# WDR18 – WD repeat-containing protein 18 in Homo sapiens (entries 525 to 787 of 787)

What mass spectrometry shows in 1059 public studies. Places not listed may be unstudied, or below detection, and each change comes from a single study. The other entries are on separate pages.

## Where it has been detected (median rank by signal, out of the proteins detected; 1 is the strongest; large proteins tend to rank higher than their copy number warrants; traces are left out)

* nasal epithelium ALI culture (Homo sapiens with Severe acute respiratory syndrome coronavirus 2); #2300 of 4300 (1 study)
* MCF7-TR cells; #2000 of 3100 (1 study)
* colorectal cancer organoids; #2800 of 6200 (3 studies, 1900 to 3700)
* endothelial cells; #2300 of 4300 (1 study)
* synovial fibroblasts; #2800 of 6000 (1 study)
* RPTEC/TERT1 cells; #2300 of 4000 (1 study)
* AsPC-1 cells; #2600 of 5300 (2 studies, 2400 to 2900)
* kidney organoids; #2200 of 3800 (2 studies, 2100 to 2300)
* MEL202 R625G-DEG cells; #3200 of 7900 (1 study)
* regulatory T cells; #2000 of 3100 (1 study)
* myotubes; #2500 of 4800 (1 study)
* A549 cells (Homo sapiens with Severe acute respiratory syndrome coronavirus 2); #2300 of 4100 (4 studies, 1900 to 2700)
* colon cancer cells; #2800 of 6100 (1 study)
* T2 cells; #2500 of 4700 (1 study)
* Ewing sarcoma cells; #3100 of 7300 (1 study)
* HGEK-16 gingival keratinocytes (Homo sapiens with Aggregatibacter aphrophilus with Aggregatibacter actinomycetemcomitans); #2100 of 3300 (1 study)
* ovarian clear cell carcinoma cells; #2800 of 6100 (1 study)
* QH cells; #2200 of 3500 (1 study)
* urothelial tumor cells; #2200 of 3700 (1 study)
* SK-HEP-1 cells; #2200 of 3600 (1 study)
* HGEK-16 gingival keratinocytes (Homo sapiens with Aggregatibacter aphrophilus); #2100 of 3300 (1 study)
* cytotrophoblast progenitor cells; #2000 of 2900 (1 study)
* SW1990 cells; #3100 of 7000 (1 study)
* HGEK-16 gingival keratinocytes; #2100 of 3100 (1 study)
* HFFF-TERT fibroblasts (Homo sapiens with Human betaherpesvirus 5); #3300 of 7800 (1 study)
* MAST109 cells; #3500 of 8700 (1 study)
* KCNR cells; #3500 of 8700 (1 study)
* THP-1 macrophages; #2800 of 5500 (5 studies, 2500 to 3200)
* 1BR3-hTERT cells; #3200 of 7400 (1 study)
* Caki-2 cells; #2100 of 3300 (1 study)
* iPSC-derived macrophages; #3600 of 9100 (1 study)
* UPMM2 cells; #2000 of 3000 (1 study)
* skin-derived mast cells; #2400 of 4100 (1 study)
* internal thoracic artery endothelial cells; #2100 of 3000 (1 study)
* liver spheroids; #2900 of 5900 (1 study)
* SK-BR-3 cells; #2800 of 5600 (3 studies, 2200 to 3200)
* skull; #2700 of 5100 (1 study)
* HCCLM3 cells; #2900 of 5800 (1 study)
* hepatocytes; #2700 of 5200 (2 studies, 2300 to 3200)
* esophagus; #2900 of 5900 (2 studies, 1700 to 4200)
* luminal progenitor cells; #2900 of 5800 (1 study)
* Mast97 cells; #3600 of 8700 (1 study)
* epidermis of skin equivalent; #2300 of 3700 (1 study)
* myoblasts (Homo sapiens with Zika virus); #2200 of 3300 (1 study)
* KGN cells; #2600 of 4600 (2 studies, 2200 to 3000)
* oral squamous cell carcinoma; #2600 of 4600 (1 study)
* BxPC-3 cells; #2200 of 3400 (2 studies, 2200 to 2300)
* intracellular in epithelial cells (Pseudomonas aeruginosa with Homo sapiens); #2500 of 4200 (1 study)
* dermal lymphatic endothelial cells; #2600 of 4600 (1 study)
* transplanted colon organoids; #2700 of 4700 (1 study)
* skin; #2800 of 5200 (3 studies, 2500 to 2900)
* coronary artery smooth muscle cells; #2300 of 3600 (2 studies, 2200 to 2500)
* colon; #2600 of 4400 (4 studies, 1700 to 3400)
* peripheral blood leukocytes; #2500 of 4100 (1 study)
* BT-474 cells; #3000 of 5800 (4 studies, 1700 to 3500)
* colorectal tumor; #3100 of 6100 (3 studies, 2400 to 3900)
* Caco-2 cells (Homo sapiens with Severe acute respiratory syndrome coronavirus 2); #2800 of 5100 (4 studies, 1500 to 3200)
* exocrine pancreas parenchyma; #3000 of 5900 (1 study)
* myoblasts; #2300 of 3400 (1 study)
* Panc 10.05 cells; #2900 of 5500 (1 study)
* breast; #3200 of 6600 (2 studies, 1800 to 4600)
* metastatic pancreatic ductal adenocarcinoma tumor; #3300 of 7000 (1 study)
* nasal mucosa; #2500 of 4000 (1 study)
* intestinal organoid monolayers (Homo sapiens with microbial community); #3200 of 6300 (1 study)
* C3A cells; #2400 of 3400 (1 study)
* low-grade serous ovarian carcinoma cell lines; #3000 of 5500 (1 study)
* HFFF-TERT fibroblasts (Homo sapiens with human cytomegalovirus); #3100 of 5800 (1 study)
* 2-cell embryo; #3200 of 6100 (1 study)
* 451Lu cells; #2600 of 4000 (1 study)
* neutrophils; #2900 of 5000 (1 study)
* CHME3 cells; #2500 of 3800 (1 study)
* KMS-34 cells; #2800 of 4700 (1 study)
* MRC-5 cells; #2800 of 4700 (2 studies, 2000 to 3700)
* dental pulp stem cells; #2700 of 4400 (1 study)
* OKF6/TERT1 cells; #2700 of 4100 (1 study)
* A549 cells (Homo sapiens with Simian adenovirus Y25 with Severe acute respiratory syndrome coronavirus 2); #3300 of 6400 (1 study)
* colon mucosa; #2700 of 4100 (2 studies, 2200 to 3200)
* H4 cells; #3000 of 5100 (1 study)
* HCC1937 cells; #2700 of 4100 (1 study)
* MDA-MB-231-LM2 cells; #3200 of 5600 (1 study)
* A549-hACE2 cells (Homo sapiens with Severe acute respiratory syndrome coronavirus 2); #3500 of 6700 (1 study)
* pancreatic tumor; #3900 of 8200 (2 studies, 3300 to 4400)
* monocyte-derived macrophages; #3200 of 5800 (3 studies, 2500 to 3400)
* microglia; #3600 of 7200 (1 study)
* synovial membrane; #3600 of 7000 (1 study)
* primary hepatocytes; #3200 of 5400 (2 studies, 3100 to 3200)
* A549-hACE2 cells; #3600 of 6700 (1 study)
* blood neutrophils; #3000 of 4500 (2 studies, 2800 to 3100)
* prefrontal cortex; #4100 of 8500 (1 study)
* thoracic aorta; #3700 of 6800 (1 study)
* GSC456 glioblastoma stem cells; #3700 of 7000 (1 study)
* mammary xenograft tumor (Homo sapiens with Mus musculus); #4000 of 8100 (1 study)
* bronchoalveolar lavage fluid; #3100 of 4600 (1 study)
* anterior lens capsule; #3300 of 5500 (1 study)
* MRC-5 cells (Homo sapiens with Simian adenovirus Y25 with Severe acute respiratory syndrome coronavirus 2); #3500 of 5900 (1 study)
* liver; #3300 of 5100 (9 studies, middle half 2600 to 3400)
* jejunal enterocytes; #3800 of 6200 (1 study)
* organotypic epidermis; #3900 of 6700 (1 study)
* mesangial cells; #4000 of 6800 (1 study)
* fibroblasts (Homo sapiens with Murine respirovirus); #4100 of 7300 (1 study)
* HaCaT cells (Homo sapiens with Human alphaherpesvirus 1); #3700 of 5800 (1 study)
* cultured breast cell line; #4100 of 6900 (1 study)
* colon goblet cells; #4000 of 6800 (1 study)
* HFFF-TERT fibroblasts; #4000 of 6900 (2 studies, 4000 to 4100)
* HFFF-TERT fibroblasts (Homo sapiens with Vaccinia virus); #4100 of 6900 (2 studies, 3900 to 4300)
* jejunal mucosa; #4100 of 6400 (1 study)
* retinal pigment epithelium; #4500 of 7100 (1 study)
* cultured adipocytes; #4100 of 6000 (1 study)
* kidney tubulointerstitium; #4400 of 6800 (1 study)
* kidney cortex; #4200 of 6200 (1 study)
* hippocampal graft (Homo sapiens with Mus musculus); #5000 of 7600 (1 study)

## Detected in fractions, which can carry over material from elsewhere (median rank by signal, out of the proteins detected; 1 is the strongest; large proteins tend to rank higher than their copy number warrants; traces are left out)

* HEK293F cells, nucleus; #310 of 5100 (1 study)
* foreskin fibroblasts, nucleus; #310 of 4500 (1 study)
* HEK293 cells, chromatin; #350 of 4500 (1 study)
* HEK293T cells, microsomes; #540 of 6400 (1 study)
* HAP1 cells, nucleus; #390 of 2400 (1 study)
* MCF7 cells, extracellular vesicles; #350 of 1800 (2 studies, 180 to 520)
* KBM-7 cells, chromatin; #480 of 3200 (1 study)
* IMR-90 cells, insoluble fraction; #800 of 7300 (1 study)
* HEK293 cells, Sarkosyl-soluble fraction; #540 of 3300 (1 study)
* naive pluripotent stem cells, chromatin; #830 of 5600 (1 study)
* RPE1 cells, chromatin; #750 of 4600 (1 study)
* U2OS cells, chromatin; #670 of 3600 (2 studies, 450 to 900)
* HEK293 cells, nucleoplasm; #720 of 3700 (2 studies, 530 to 900)
* HEK293 cells, polysome fractions 9-10; #640 of 2900 (1 study)
* MDA-MB-231 cells, nucleus; #810 of 4600 (1 study)
* U2OS cells, nucleus; #680 of 3100 (1 study)
* IMR-90 cells, soluble fraction; #1100 of 7100 (1 study)
* Huh7 cells, nucleus; #850 of 4200 (1 study)
* T128 cells, cell surface; #710 of 2800 (1 study)
* SU-DHL-5 cells, chromatin; #830 of 3400 (1 study)
* fetal cortex cerebroids, insoluble extracellular matrix fraction; #740 of 2500 (1 study)
* H1299 cells, nuclear inclusions; #860 of 3300 (1 study)
* kidney organoids, extracellular matrix; #930 of 3500 (1 study)
* HEK293T cells, extracellular vesicles; #1000 of 4200 (1 study)
* metastatic melanoma tissue, extracellular vesicles; #1300 of 6000 (1 study)
* kidney organoids, cellular fraction; #1000 of 4100 (1 study)
* NGP cells, plasma membrane; #1200 of 5500 (1 study)
* iPSC-derived cardiac fibroblast matrix, decellularized extracellular matrix; #1300 of 5700 (1 study)
* engineered vascular tissue, ECM-enriched extract (guanidine); #1500 of 7800 (1 study)
* LAPC-4 cells, extracellular vesicles; #1400 of 5600 (1 study)
* engineered vascular tissue, soluble extract; #1900 of 8100 (1 study)
* glioblastoma cells, mitochondria-associated membranes; #1900 of 7500 (1 study)
* fibroblasts, nucleus; #2000 of 6600 (1 study)

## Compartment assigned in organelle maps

* nucleus; U2OS cells, NCI-H1568 cells, NCI-H1975 cells, NCI-H2009 cells, NCI-H727 cells, Flp-In 293 cells, liver, HEK293 cells, SGBS adipocytes, SGBS preadipocytes
* nucleus, including nucleolus; HCC827 cells, MCF7 cells, NCI-H322 cells, U251 cells

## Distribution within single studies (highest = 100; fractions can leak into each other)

* induced pluripotent stem cells 100, neural progenitor cells 52, cortical neurons 40
* induced pluripotent stem cells 100, RKO cells 56, HT-29 cells 44
* embryonic stem cells 100, embryoid bodies 90, foreskin fibroblasts 56
* RS4;11 cells 100, HL-60 cells 94, Kasumi-1 cells 88, ML-2 cells 88, down to MM6 cells 41
* A375 cells 100, G-361 cells 67, RPMI-7951 cells 59, SH-4 cells 56, down to SK-MEL-3 cells 45
* KYSE-270 cells 100, SU.86.86 cells 71, COR-L24 cells 27, TT cells 25
* induced pluripotent stem cells 100, iPSC-derived endothelial cells 32, HUVEC 27
* stromal vascular fraction 100, white adipose tissue 44, adipocytes 30
* Hep3B cells 100, HuH-1 cells 82, PH5CH hepatocytes 79, HLF cells 75, down to PLC/PRF/5 cells 48
* NCI-H1975 cells 100, K562 cells 88, SK-MEL-2 cells 81, SK-MEL-147 cells 78, down to Jurkat cells 47
* HPAC cells 100, MIA PaCa-2 cells 81, AsPC-1 cells 56, Panc 10.05 cells 46, down to PANC-1 cells 31
* Hep3B cells 100, PH5CH-LTm cells 98, PH5CM-LTb1 cells 98, HuH-1 cells 82, down to PLC/PRF/5 cells 48
* A2780 cells 100, KURAMOCHI cells 77, NIH:OVCAR-3 cells 73, CaOV3 cells 65, down to JHOC-5 cells 45
* fractions of neural stem cells: nucleus 100, whole 46, cytosol 27
* fractions of HEK293T cells: microsomes 100, whole 36, REEP5-positive ER membrane vesicles 35
* fractions of HEK293T cells: microsomes 100, SEC61b-positive ER membrane vesicles 46, whole 36

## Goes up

* development group (neonates and infants) vs children and adults [brain microvessels isolated from post-mortem human cortex]: 2x (n=10)
* heat shock vs control [crude chromatin fraction of human HEK293 cells]: 1.7x (n=3)
* heat shock followed by recovery vs control [crude chromatin fraction of human HEK293 cells]: 1.5x (n=3)
* MRPS27 knockout vs wild type [human HEK293 cells]: 1.8x (n=4)
* MG132 vs untreated, in wild type [mitochondria isolated from human HEK293 cells]: 2.3x (n=3)
* iPSC 201B7 vs parental dermal fibroblasts [human induced pluripotent stem cells 201B7 vs human dermal fibroblasts HDF1388 in culture]: 2.2x (n=3)
* day 7 of differentiation vs day 0 iPSCs [human Ff-I01 iPSCs differentiated into hepatocyte-like cells in 2D culture]: 1.4x (n=3)
* chronic BRAF-inhibitor resistant vs parental, both DMSO-treated [human K029A melanoma cells]: 1.6x (n=3)
* imatinib-resistant ImR vs parental K562, both drug-free [human K562 chronic myeloid leukemia cells and their imatinib-resistant derivative ImR]: 1.5x (n=4)
* hepatocellular carcinoma tumor vs adjacent non-tumor tissue [liver tissue from patients with hepatocellular carcinoma]: 1.9x (n=124)
* acinar cell carcinoma vs normal [formalin-fixed paraffin-embedded pancreas tissue from people]: 2x (n=9)
* pancreatoblastoma vs normal [formalin-fixed paraffin-embedded pancreas tissue from people]: 2.5x (n=9)
* TA shRNA knockdown vs no knockdown, both with doxycycline for 9 days [human WaGa Merkel cell carcinoma cells]: 1.6x (n=3)

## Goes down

* TGS1 knockdown vs control shRNA [human acute myeloid leukaemia cells]: 1.5x (n=3)
* 24 h after induction vs uninduced, both DMSO vehicle [chromatin fraction of human BLaER1 cells]: 1.6x (n=3)
* IFN-gamma vs untreated [concentrated conditioned medium of human bone marrow-derived multipotent stromal cells cultured in serum-free medium]: quantified only in untreated (n=4)
* BT-549 triple-negative breast cancer cells vs non-tumorigenic MCF-10A cells [human BT-549 breast cancer cells vs human MCF-10A breast epithelial cells]: 2.4x (n=9)
* day 70 vs day 0 of differentiation [human cerebral organoids derived from stem cells]: 1.3x (n=4)
* rosiglitazone vs solvent control [adipocytes differentiated in culture from stromal vascular fraction cells of human subcutaneous adipose tissue]: 1.6x (n=7)
* day 12 of hepatogenic differentiation vs day 0 undifferentiated [human induced pluripotent stem cells undergoing hepatogenic differentiation]: 1.9x (n=4)
* PSTK knockout vs wild type [human HT-1080 cells]: 2.7x (n=5)
* PSTK knockout vs wild type, both treated with BSO [human HT-1080 cells]: 3.1x (n=5)
* 25 µM mitragynine (24 h) vs DMSO vehicle [human HT-29 colorectal adenocarcinoma cells]: 1.6x (n=5)
* 50 µM mitragynine (24 h) vs DMSO vehicle [human HT-29 colorectal adenocarcinoma cells]: 1.6x (n=5)
* induced hepatocytes vs iPSCs, both control [induced hepatocytes differentiated from human iPSCs in culture vs human induced pluripotent stem cells]: 1.5x (n=5)
* day 8 vs day 0 of neuronal differentiation [H9 human embryonic stem cells differentiating into induced neurons by NGN2 induction]: 1.4x (n=2)
* 9 days of differentiation vs undifferentiated iPSCs [human iPSC-derived NGN2-induced glial-free excitatory neurons (igNeurons) differentiated from iPSCs]: 2x (n=3)
* day 40 neurons vs undifferentiated iPSCs [human iPSC-derived NGN2-induced glial-free excitatory neurons (igNeurons) differentiated from iPSCs]: 5x (n=3)
* iPSC-derived endothelial cells (day 21) vs undifferentiated iPSCs [human iPSC-derived endothelial cells vs human induced pluripotent stem cells]: 2.5x (n=3)
* day 28 of neuronal differentiation vs undifferentiated iPSCs [human KOLF2.1J iPSCs differentiated into neurons in culture]: 1.9x (n=5)
* day 21 of differentiation vs day 0 iPSCs [human Ff-I01 iPSCs differentiated into hepatocyte-like cells in 2D culture]: 1.6x (n=3)
* apical-out suspension culture vs Matrigel culture, both in differentiation medium for 6 days [human jejunal enteroids derived from adult stem cells]: 2.2x (n=4)
* MYLIP knockdown vs non-targeting control [lysosomes isolated by Lyso-IP from human K562 CRISPRi cells (total lysosomal extract)]: 1.3x (n=3)
* ATP6V1E1 knockdown vs non-targeting control [lysosomes isolated by Lyso-IP from human K562 CRISPRi cells (total lysosomal extract)]: 2x (n=3)
* long-term estrogen-deprived (LTED) cells in their own estrogen-free medium vs parental cells in normal medium [human MCF7 breast cancer cells]: 1.7x (n=3)
* long-term estrogen deprivation vs parental regular medium [human MCF7 breast cancer cells]: 1.7x (n=3)
* MDA-MB-231 triple-negative breast cancer cells vs non-tumorigenic MCF-10A cells [human MDA-MB-231 breast cancer cells vs human MCF-10A breast epithelial cells]: 3.4x (n=9)
* radioresistant vs parental (radiosensitive) [human MDA-MB-231 triple-negative breast cancer cells]: 2.8x (n=3)
* CAF-induced MDSC vs immature dendritic cells [monocyte-derived myeloid cells from healthy human blood donors]: 1.5x (n=3)
* neural progenitor cells vs pluripotent stem cells [neural progenitor cells differentiated from human induced pluripotent stem cells vs human induced pluripotent stem cells]: 1.9x (n=6)
* PC3 prostate cancer cells vs benign RWPE-1 cells, both in MEM [human PC3 prostate cancer cells vs human RWPE-1 benign prostate epithelial cells]: 1.7x (n=3)
* PIK3R2 siRNA vs nonspecific siRNA [human SKOV3 ovarian cancer cells]: 1.9x (n=3)
* reconditioning with whole blood vs decellularized [tissue-engineered human veins]: 1.4x (n=15)

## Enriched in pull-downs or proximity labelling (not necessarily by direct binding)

* GFP-ELOF1 pull-down vs GFP alone, untreated [GFP pull-downs from chromatin-enriched fractions of human cells]: 4.4x (n=4)
* GFP-ELOF1 pull-down vs GFP alone, after UV [GFP pull-downs from chromatin-enriched fractions of human cells]: 11x (n=4)
* mutant GFP-ELOF1 pull-down vs GFP alone, untreated [GFP pull-downs from chromatin-enriched fractions of human cells]: 8.6x (n=4)
* mutant GFP-ELOF1 pull-down vs GFP alone, after UV [GFP pull-downs from chromatin-enriched fractions of human cells]: 17x (n=4)
* HMGN5-GFP pull-down vs GFP alone [anti-GFP pull-downs from human Flp-In cells expressing GFP, induced with doxycycline]: 12x (n=3)
* ADAR1 p150 wild-type bait vs GFP control bait, no interferon [tagged-bait pull-downs from human Flp-In T-REx 293 cells]: 5.7x (n=2)
* ADAR1 p110 wild-type bait vs GFP control bait, interferon treated [tagged-bait pull-downs from human Flp-In T-REx 293 cells]: 14x (n=3)
* ADAR1 p150 wild-type bait vs GFP control bait, interferon treated [tagged-bait pull-downs from human Flp-In T-REx 293 cells]: 10x (n=3)
* SRBD1-HA pull-down vs parental cells without HA tag [anti-HA pull-downs from formaldehyde-crosslinked human HAP1 cells]: 2.2x (n=4)
* RBM42-APEX2 pull-down vs parental control without APEX2, untreated [streptavidin pull-downs of biotinylated nuclear proteins from human HCT116 cells]: 2.3x (n=3)
* RBM42-APEX2 pull-down vs parental control without APEX2, both etoposide-treated [streptavidin pull-downs of biotinylated nuclear proteins from human HCT116 cells]: 3.1x (n=3)
* RPN11-tag pull-down vs untagged wild-type control, both crosslinked [streptavidin pull-downs from human HCT116 cells]: 2.9x (n=2)
* GFP-FIP200 pull-down vs GFP alone, complete medium [GFP-Trap pull-downs from doxycycline-induced human Flp-In T-REx 293 cells]: 17x (n=3)
* GFP-FIP200 pull-down vs GFP alone, EBSS starvation for 2 h [GFP-Trap pull-downs from doxycycline-induced human Flp-In T-REx 293 cells]: 24x (n=3)
* KAT6A wild-type pull-down vs GFP alone [anti-FLAG pull-downs from human HEK293 cells stably expressing FLAG-HA-tagged proteins]: quantified only in KAT6A wild-type (n=2)
* KAT6A WH1 KQ-AA mutant pull-down vs GFP alone [anti-FLAG pull-downs from human HEK293 cells stably expressing FLAG-HA-tagged proteins]: quantified only in KAT6A WH1 mutant (n=3)
* STIM1-GFP pull-down vs GFP alone [anti-GFP pull-downs from whole cell lysates of human HEK293 cells]: 2.1x (n=3)
* K57A-Rlig1 pull-down vs bead control, menadione-treated cells [pull-downs with recombinant K57A-Rlig1 from lysates of human HEK293 Rlig1-knockout cells vs pull-downs with beads alone from lysates of human HEK293 Rlig1-knockout cells]: 3.2x (n=3)
* HA-CCDC127 pull-down vs mock, both in FAM136A knockout cells [anti-HA immunoprecipitates from human HEK293 Flp-In T-REx FAM136A knockout cells grown on glucose]: 2.5x (n=4)
* wild-type eGFP-FUS co-IP vs FLAG-eGFP control co-IP [anti-GFP co-IPs from human HEK293T cells expressing eGFP-tagged proteins]: quantified only in WT FUS (n=3)
* H1.2 pull-down vs beads only [Strep-tag pull-downs from human HEK293T cell lysate with recombinant H1.2 bait vs Strep-tag pull-downs from human HEK293T cell lysate with no bait protein]: quantified only in H1.2 wild-type (n=3)
* VPS72 antibody IP vs GFP antibody IP [native mononucleosome chromatin immunoprecipitates from human HEK293T cells]: 10x (n=2)
* MBD3-3xFLAG pull-down vs untagged control pull-down [anti-FLAG pull-downs from nuclear extract of human induced pluripotent stem cells]: 2.4x (n=3)
* GFP-USP7 pull-down vs GFP alone [anti-GFP pull-downs from human K562 cells]: quantified only in GFP-USP7 (n=3)
* ERα BAR vs no-primary-antibody control [BAR pull-downs from human MCF7 cells]: 4x (n=3)
* CXXC1 pull-down vs IgG control [anti-IgG, anti-CXXC1 and anti-SETD1 immunoprecipitations from human multiple myeloma cells]: 3.6x (n=4)
* anti-BCOR pull-down vs rabbit IgG, DMSO-treated cells [RIME pull-downs from human OCI-Ly7 lymphoma cells]: 3.9x (n=4)
* anti-PCGF6 pull-down vs rabbit IgG, DMSO-treated cells [RIME pull-downs from human OCI-Ly7 lymphoma cells]: 23x (n=4)
* TurboID-TRIM52 pull-down vs TurboID-EGFP pull-down, both with epoxomicin [streptavidin pull-downs of biotinylated proteins from human RKO cells expressing TurboID-TRIM52 vs streptavidin pull-downs of biotinylated proteins from human RKO cells expressing TurboID-EGFP]: 3.5x (n=3)
* UVC-irradiated EdU-labelled vs non-irradiated EdU-labelled [anti-EdU/streptavidin pull-downs of repaired chromatin from hTert-immortalised human skin fibroblasts]: 2.8x (n=3)
* UVC-irradiated EdU-labelled vs UVC-irradiated unlabelled [anti-EdU/streptavidin pull-downs of repaired chromatin from hTert-immortalised human skin fibroblasts]: 2.5x (n=3)
* Flag-EZH2 pull-down vs control pull-down without Flag-EZH2 [anti-Flag pull-downs from nuclear extracts of human ST88-14 cells]: quantified only in ST88-14 Flag-EZH2 (n=3)
* PARP1-GFP pull-down vs GFP alone, unirradiated [anti-GFP pull-downs from human U2OS (FRT) cells expressing GFP-tagged proteins]: quantified only in PARP1 (n=4)
* PARP1-GFP pull-down vs GFP alone, both UV-C irradiated [anti-GFP pull-downs from human U2OS (FRT) cells expressing GFP-tagged proteins]: quantified only in PARP1, UV (n=4)

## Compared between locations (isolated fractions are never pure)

* primary adipocytes vs stromal vascular fraction [Homo sapiens]: 3.4x lower (n=7)
* nucleus vs cytosol, resting cells [Homo sapiens CD4+ T cells]: 7.7x higher (n=3)
* isolated cerebral vessels vs bulk cortical tissue [cortical brain tissue of healthy adult humans]: 14x higher (n=4)
* nucleus vs cytoplasm in mock-infected cells [Homo sapiens cultured cells]: 32x higher (n=4)
* cultured fibroblasts vs cultured keratinocytes [Homo sapiens]: 2.1x lower (n=5)
* FOXJ1-positive vs FOXJ1-negative epithelium [laser-microdissected epithelial cells from human fallopian tube lesions and high-grade serous carcinoma]: 1.6x lower (n=25)
* fibroblasts vs iPSCs [Homo sapiens]: 1.5x lower (n=3)
* foreskin fibroblasts vs H9 embryonic stem cells [Homo sapiens]: 1.8x lower (n=3)
* foreskin fibroblasts vs HS980 embryonic stem cells [Homo sapiens]: 1.6x lower (n=3)
* nuclear vs cytoplasmic fraction, mock-infected [Homo sapiens foreskin fibroblasts]: 75x higher (n=3)
* HCT116 vs HCT15 cells, both with BSA vehicle [Homo sapiens]: 1.5x lower (n=6)
* nuclear fraction vs cytoplasmic fraction [Homo sapiens HEK293F cells]: 24x higher (n=4)
* microsomes vs cell lysate [human HEK293T cells expressing cleavable epitope-tagged REEP5]: 2.7x higher (n=3)
* microsomes vs cell lysate [human HEK293T cells expressing cleavable epitope-tagged SEC61b]: 2.6x higher (n=3)
* hepatic stellate cells vs hepatocytes [Homo sapiens]: 3.2x higher (n=3)
* HT-29 cells vs iPSCs [Homo sapiens]: 2.2x lower (n=3)
* HUVECs vs iPSCs [Homo sapiens]: 3.4x lower (n=3)
* neurites vs somata, wild-type ZNF804A [Homo sapiens iPSC-derived cortical neurons]: 2.6x lower (n=5)
* MCF-7 vs HEK293 cells [Homo sapiens]: 1.9x lower (n=3)
* nucleus vs whole cell input [human neural stem cells]: 2.1x higher (n=4)
* nucleus vs cytosol [human neural stem cells]: 3.7x higher (n=4)
* PC3 vs 22RV1 cells, both vehicle controls in full medium [Homo sapiens]: 1.9x higher (n=2)
* RKO cells vs iPSCs [Homo sapiens]: 1.8x lower (n=3)
* whole adipose tissue vs stromal vascular fraction [Homo sapiens]: 2.2x lower (n=7)